# APZ42_022325 Insulin-degrading enzyme in Daphnia magna

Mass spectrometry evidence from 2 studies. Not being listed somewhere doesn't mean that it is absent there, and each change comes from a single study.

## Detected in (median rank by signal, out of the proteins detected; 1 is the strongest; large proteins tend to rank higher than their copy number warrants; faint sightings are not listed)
  gut: #1000 of 5000 (1 study)
  whole organism: #950 of 2300 (1 study)
  whole body: #1300 of 4400 (1 study)